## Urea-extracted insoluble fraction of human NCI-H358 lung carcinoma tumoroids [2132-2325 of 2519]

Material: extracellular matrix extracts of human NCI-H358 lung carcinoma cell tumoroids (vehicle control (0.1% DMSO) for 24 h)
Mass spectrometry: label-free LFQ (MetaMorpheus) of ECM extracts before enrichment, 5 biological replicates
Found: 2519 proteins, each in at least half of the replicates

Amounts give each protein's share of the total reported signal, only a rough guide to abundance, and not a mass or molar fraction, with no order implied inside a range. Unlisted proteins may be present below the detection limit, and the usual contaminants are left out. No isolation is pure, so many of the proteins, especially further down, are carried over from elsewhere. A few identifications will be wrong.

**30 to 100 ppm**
Alpha-adducin (ADD1): annotated in: cytoplasm and cytoskeleton; Aminoacyl tRNA synthase complex-interacting multifunctional protein 2 (AIMP2): annotated in: cytoplasm and cytosol; Cyclin-Y-like protein 1 (CCNYL1): annotated in: cell membrane; Phosphatidate cytidylyltransferase 2 (CDS2): annotated in: endoplasmic reticulum; Methylosome subunit pICln (CLNS1A): annotated in: cytoplasm and cytosol; Collagen alpha-1(IX) chain (COL9A1): annotated in: secreted and extracellular space; Cytochrome c oxidase subunit 7C, mitochondrial (COX7C): annotated in: mitochondrion; Protein furry homolog-like (FRYL); Glypican-6 (GPC6): annotated in: cell membrane and secreted; Haloacid dehalogenase-like hydrolase domain-containing 5 (HDHD5); 3'-5' exoribonuclease HELZ2 (HELZ2): annotated in: cytoplasm; 3-hydroxyisobutyrate dehydrogenase, mitochondrial (HIBADH): annotated in: mitochondrion; Importin subunit alpha-3 (KPNA4): annotated in: cytoplasm and nucleus; Mediator of DNA damage checkpoint protein 1 (MDC1): annotated in: nucleus and chromosome; Palladin (PALLD): annotated in: cytoplasm and cytoskeleton; Scinderin (SCIN): annotated in: cytoplasm and cytoskeleton; Adenosine 3'-phospho 5'-phosphosulfate transporter 1 (SLC35B2): annotated in: Golgi.
Protein O-mannosyl-transferase TMTC3 (TMTC3): annotated in: membrane and endoplasmic reticulum; TRIO and F-actin-binding protein (TRIOBP): annotated in: nucleus and cytoplasm; Ubiquinol-cytochrome c reductase complex assembly factor 1 (UQCC1): annotated in: mitochondrion and cytoplasmic vesicle.

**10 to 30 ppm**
Palmitoyl-protein thioesterase ABHD10, mitochondrial (ABHD10): annotated in: mitochondrion; Aconitate hydratase, mitochondrial (ACO2): annotated in: mitochondrion; Acyl-coenzyme A thioesterase 9, mitochondrial (ACOT9): annotated in: mitochondrion; Proteasomal ubiquitin receptor ADRM1 (ADRM1): annotated in: cytoplasm and nucleus; Glycogen debranching enzyme (AGL): annotated in: cytoplasm; DNA dC->dU-editing enzyme APOBEC-3F (APOBEC3F): annotated in: cytoplasm and p-body; Atlastin-2 (ATL2): annotated in: endoplasmic reticulum; V-type proton ATPase subunit C 1 (ATP6V1C1): annotated in: cytoplasmic vesicle and secretory vesicle; V-type proton ATPase subunit D (ATP6V1D): annotated in: membrane and cytoplasmic vesicle; Beta-1,4-glucuronyltransferase 1 (B4GAT1): annotated in: Golgi; BRCA2 and CDKN1A-interacting protein (BCCIP): annotated in: nucleus and cytoplasm; Flavin reductase (NADPH) (BLVRB): annotated in: cytoplasm; Ribosome biogenesis protein BMS1 homolog (BMS1): annotated in: nucleus and nucleolus; B box and SPRY domain-containing protein (BSPRY): annotated in: cytoplasm and membrane; UPF0488 protein C8orf33 (C8orf33); Soluble calcium-activated nucleotidase 1 (CANT1): annotated in: endoplasmic reticulum and Golgi; Cell division cycle and apoptosis regulator protein 1 (CCAR1): annotated in: cytoplasm and perinuclear region; Coiled-coil domain-containing protein 22 (CCDC22): annotated in: endosome and cytoplasm; Chromodomain Y-like protein (CDYL): annotated in: nucleus and chromosome; Major centromere autoantigen B (CENPB): annotated in: nucleus and chromosome; Centrosomal protein of 131 kDa (CEP131): annotated in: cytoplasm and cytoskeleton; Cingulin (CGN): annotated in: cell junction and tight junction; Chloride intracellular channel protein 4 (CLIC4): annotated in: cytoplasm and cytoskeleton; Cyclic nucleotide-gated channel beta-1 (CNGB1): annotated in: cell membrane and cell projection.
COP9 signalosome complex subunit 5 (COPS5): annotated in: cytoplasm and cytosol; COP9 signalosome complex subunit 7a (COPS7A): annotated in: cytoplasm and nucleus; Cleavage and polyadenylation specificity factor subunit 2 (CPSF2): annotated in: nucleus; Alpha-crystallin B chain (CRYAB): annotated in: cytoplasm and nucleus; Discoidin, CUB and LCCL domain-containing protein 2 (DCBLD2): annotated in: membrane; Netrin receptor DCC (DCC): annotated in: membrane; Protocadherin-23 (DCHS2): annotated in: membrane; Dynactin subunit 2 (DCTN2): annotated in: cytoplasm and cytoskeleton; Dynactin subunit 3 (DCTN3): annotated in: cytoplasm and cytoskeleton; ATP-dependent RNA helicase DDX39A (DDX39A): annotated in: nucleus and cytoplasm; Differentially expressed in FDCP 6 homolog (DEF6): annotated in: cytoplasm and cell membrane; DNA fragmentation factor subunit alpha (DFFA): annotated in: cytoplasm; Dehydrogenase/reductase SDR family member 7B (DHRS7B): annotated in: endoplasmic reticulum; Exosome complex exonuclease RRP44 (DIS3): annotated in: cytoplasm and nucleus; Dynein axonemal heavy chain 5 (DNAH5): annotated in: cytoplasm and cytoskeleton; DnaJ homolog subfamily C member 10 (DNAJC10): annotated in: endoplasmic reticulum; Deoxyribonuclease-1-like 1 (DNASE1L1): annotated in: endoplasmic reticulum; Dipeptidyl peptidase 3 (DPP3): annotated in: cytoplasm and cytosol; EH domain-containing protein 2 (EHD2): annotated in: cell membrane and membrane; Translation initiation factor eIF2B subunit beta (EIF2B2): annotated in: cytoplasm and cytosol; Elongator complex protein 1 (ELP1): annotated in: cytoplasm and nucleus; Gamma-enolase (ENO2): annotated in: cytoplasm and cell membrane; Protein 4.2 (EPB42): annotated in: cell membrane and cytoplasm; Exocyst complex component 4 (EXOC4): annotated in: midbody and midbody ring.
Exosome complex component 10 (EXOSC10): annotated in: cytoplasm and nucleus; Exosome complex component RRP4 (EXOSC2): annotated in: cytoplasm and nucleus; Exosome complex component RRP40 (EXOSC3): annotated in: cytoplasm and nucleus; Coagulation factor XIII A chain (F13A1): annotated in: cytoplasm and secreted; Protein FAM50A (FAM50A): annotated in: nucleus; Fumarate hydratase, mitochondrial (FH): annotated in: mitochondrion and cytoplasm; Forkhead box protein K1 (FOXK1): annotated in: nucleus and cytoplasm; FAD-dependent oxidoreductase domain-containing protein 1 (FOXRED1): annotated in: mitochondrion; N-acetylgalactosamine-6-sulfatase (GALNS): annotated in: lysosome; Grancalcin (GCA): annotated in: cytoplasm and cytoplasmic granule membrane; Glutamate--cysteine ligase catalytic subunit (GCLC); DNA replication complex GINS protein SLD5 (GINS4): annotated in: nucleus and chromosome; PDZ domain-containing protein GIPC1 (GIPC1): annotated in: cytoplasm and membrane; Guanine nucleotide-binding protein G(q) subunit alpha (GNAQ): annotated in: cell membrane and Golgi; Guanine nucleotide-binding protein G(I)/G(S)/G(T) subunit beta-3 (GNB3); Guanine nucleotide-binding protein-like 1 (GNL1); G-protein coupled receptor 39 (GPR39): annotated in: cell membrane; G-rich sequence factor 1 (GRSF1): annotated in: mitochondrion and cytoplasm; Huntingtin-interacting protein 1-related protein (HIP1R): annotated in: cytoplasm and perinuclear region; Helicase-like transcription factor (HLTF): annotated in: cytoplasm and nucleus; Heat shock 70 kDa protein 6 (HSPA6); Interferon-induced 35 kDa protein (IFI35): annotated in: cytoplasm and nucleus; Lysine-specific demethylase 2A (KDM2A): annotated in: nucleus and nucleoplasm; Lysine-specific demethylase 5A (KDM5A): annotated in: nucleus and nucleolus.
KH domain-containing, RNA-binding, signal transduction-associated protein 3 (KHDRBS3): annotated in: nucleus; Lysocardiolipin acyltransferase 1 (LCLAT1): annotated in: endoplasmic reticulum; Lipid droplet-associated hydrolase (LDAH): annotated in: lipid droplet and endoplasmic reticulum; VIP36-like protein (LMAN2L): annotated in: endoplasmic reticulum and Golgi; Leucine-rich repeat-containing protein 57 (LRRC57): annotated in: membrane; m-AAA protease-interacting protein 1, mitochondrial (MAIP1): annotated in: mitochondrion; Microtubule-associated protein 1B (MAP1B): annotated in: cytoplasm and cytoskeleton; Mannose-P-dolichol utilization defect 1 protein (MPDU1): annotated in: membrane; Large ribosomal subunit protein mL48 (MRPL48): annotated in: mitochondrion; Small ribosomal subunit protein mS27 (MRPS27): annotated in: cytoplasm and mitochondrion; Small ribosomal subunit protein mS35 (MRPS35): annotated in: mitochondrion; Small ribosomal subunit protein uS9m (MRPS9): annotated in: mitochondrion; DNA mismatch repair protein Msh2 (MSH2): annotated in: nucleus and chromosome; S-methyl-5'-thioadenosine phosphorylase (MTAP): annotated in: cytoplasm and nucleus; Putative uncharacterized protein MYH16 (MYH16); Unconventional myosin-Vb (MYO5B): annotated in: cytoplasm; Unconventional myosin-Vc (MYO5C); Negative elongation factor C/D (NELFCD): annotated in: nucleus; Ribosome quality control complex subunit NEMF (NEMF): annotated in: cytoplasm and cytosol; NF-kappa-B-repressing factor (NKRF): annotated in: nucleus and nucleolus; BOS complex subunit NOMO1 (NOMO1): annotated in: endoplasmic reticulum; NPC intracellular cholesterol transporter 1 (NPC1): annotated in: late endosome membrane and lysosome; Nucleoplasmin-3 (NPM3): annotated in: nucleus and nucleolus; Cytosolic Fe-S cluster assembly factor NUBP2 (NUBP2): annotated in: nucleus and cytoplasm.
NudC domain-containing protein 1 (NUDCD1): annotated in: cytoplasm and nucleus; Nuclear pore complex protein Nup160 (NUP160): annotated in: nucleus and nuclear pore complex; Nucleoporin Nup37 (NUP37): annotated in: chromosome and centromere; 2'-5'-oligoadenylate synthase 1 (OAS1): annotated in: cytoplasm and mitochondrion; Ornithine aminotransferase, mitochondrial (OAT): annotated in: mitochondrion; Opioid growth factor receptor (OGFR): annotated in: cytoplasm and nucleus; Oxysterol-binding protein-related protein 8 (OSBPL8): annotated in: endoplasmic reticulum and nucleus; Serine/threonine-protein kinase PAK 4 (PAK4): annotated in: cytoplasm; Poly(rC)-binding protein 3 (PCBP3): annotated in: cytoplasm; PEST proteolytic signal-containing nuclear protein (PCNP): annotated in: nucleus; Pyruvate dehydrogenase E1 component subunit beta, mitochondrial (PDHB): annotated in: mitochondrion; Phosphatidylinositol 5-phosphate 4-kinase type-2 gamma (PIP4K2C): annotated in: endoplasmic reticulum and cytoplasm; Plakophilin-4 (PKP4): annotated in: cell junction and desmosome; Mitochondrial-processing peptidase subunit beta (PMPCB): annotated in: mitochondrion; Polyribonucleotide nucleotidyltransferase 1, mitochondrial (PNPT1): annotated in: cytoplasm and mitochondrion; DNA polymerase delta catalytic subunit (POLD1): annotated in: nucleus; POU domain, class 2, transcription factor 1 (POU2F1): annotated in: nucleus; Protoporphyrinogen oxidase (PPOX): annotated in: mitochondrion; Serine/threonine-protein phosphatase 2A 56 kDa regulatory subunit alpha isoform (PPP2R5A): annotated in: cytoplasm and nucleus; Serine/threonine-protein phosphatase 6 catalytic subunit (PPP6C): annotated in: mitochondrion and cytoplasm; cAMP-dependent protein kinase catalytic subunit alpha (PRKACA): annotated in: cytoplasm and cell membrane; U4/U6 small nuclear ribonucleoprotein Prp3 (PRPF3): annotated in: nucleus; U4/U6 small nuclear ribonucleoprotein Prp31 (PRPF31): annotated in: nucleus and cajal body; Peroxiredoxin-like 2A (PRXL2A): annotated in: cytoplasm and secreted.
26S proteasome non-ATPase regulatory subunit 14 (PSMD14); Proteasome inhibitor PI31 subunit (PSMF1): annotated in: cytoplasm and endoplasmic reticulum; Glycogen phosphorylase, muscle form (PYGM); Ras-related protein Rab-21 (RAB21): annotated in: endoplasmic reticulum and Golgi; Rab-like protein 3 (RABL3); UV excision repair protein RAD23 homolog B (RAD23B): annotated in: nucleus and cytoplasm; Rap1 GTPase-GDP dissociation stimulator 1 (RAP1GDS1): annotated in: cytoplasm and cytosol; Ras GTPase-activating protein 1 (RASA1): annotated in: cytoplasm; Probable RNA-binding protein 19 (RBM19): annotated in: nucleus and nucleolus; Retinol dehydrogenase 14 (RDH14); mRNA cap guanine-N(7) methyltransferase (RNMT): annotated in: nucleus; Rho-associated protein kinase 1 (ROCK1): annotated in: cytoplasm and cytoskeleton; Replication protein A 32 kDa subunit (RPA2): annotated in: nucleus and pml body; Remodeling and spacing factor 1 (RSF1): annotated in: nucleus; Ras suppressor protein 1 (RSU1); Sterile alpha motif domain-containing protein 9 (SAMD9): annotated in: cytoplasm; N-terminal kinase-like protein (SCYL1): annotated in: cytoplasm and cytoskeleton; Sentrin-specific protease 3 (SENP3): annotated in: nucleus and nucleolus; N-sulphoglucosamine sulphohydrolase (SGSH): annotated in: lysosome; Solute carrier family 12 member 7 (SLC12A7): annotated in: cell membrane; Mitochondrial basic amino acids transporter (SLC25A29): annotated in: mitochondrion; Acetyl-coenzyme A transporter 1 (SLC33A1): annotated in: endoplasmic reticulum; SWI/SNF complex subunit SMARCC1 (SMARCC1): annotated in: nucleus and cytoplasm; Spermine synthase (SMS).
Sortilin (SORT1): annotated in: Golgi and endosome membrane; Sepiapterin reductase (SPR): annotated in: cytoplasm; Serine/arginine-rich splicing factor 4 (SRSF4): annotated in: nucleus; Serine/threonine-protein kinase 26 (STK26): annotated in: cytoplasm and Golgi; Serine/threonine-protein kinase 3 (STK3): annotated in: cytoplasm and nucleus; Syntaxin-8 (STX8): annotated in: membrane; Phosphatidate cytidylyltransferase, mitochondrial (TAMM41): annotated in: mitochondrion; Protein TASOR (TASOR): annotated in: nucleus and chromosome; Alpha-globin transcription factor CP2 (TFCP2): annotated in: nucleus; Transducin-like enhancer protein 3 (TLE3): annotated in: nucleus; DGAT1/2-independent enzyme synthesizing storage lipids (TMEM68): annotated in: endoplasmic reticulum; Tensin-1 (TNS1): annotated in: cell surface and cell junction; Toll-interacting protein (TOLLIP): annotated in: cytoplasm and endosome; Apoptosis-stimulating of p53 protein 2 (TP53BP2): annotated in: cytoplasm and perinuclear region; Trophoblast glycoprotein (TPBG): annotated in: cell membrane; TPR and ankyrin repeat-containing protein 1 (TRANK1); Tripartite motif-containing protein 26 (TRIM26): annotated in: cytoplasm and nucleus; Thyroid receptor-interacting protein 11 (TRIP11): annotated in: Golgi and cytoplasm; tRNA (adenine(58)-N(1))-methyltransferase non-catalytic subunit TRM6 (TRMT6): annotated in: nucleus; Ubiquitin/ISG15-conjugating enzyme E2 L6 (UBE2L6); Ubiquitin-protein ligase E3A (UBE3A): annotated in: cytoplasm and nucleus; Ubiquitin-fold modifier 1 (UFM1): annotated in: nucleus and cytoplasm; Ufm1-specific protease 2 (UFSP2): annotated in: endoplasmic reticulum and cytoplasm; Protein unc-93 homolog B1 (UNC93B1): annotated in: endoplasmic reticulum and endosome.
Ubiquitin carboxyl-terminal hydrolase 9X (USP9X): annotated in: cytoplasm and cytosol; Vacuolar protein sorting-associated protein VTA1 homolog (VTA1): annotated in: cytoplasm and endosome membrane; Tryptophan--tRNA ligase, mitochondrial (WARS2): annotated in: mitochondrion; Exportin-T (XPOT): annotated in: nucleus and cytoplasm; Zinc finger CCCH domain-containing protein 11A (ZC3H11A): annotated in: nucleus; Zinc finger CCCH domain-containing protein 14 (ZC3H14): annotated in: nucleus and cytoplasm.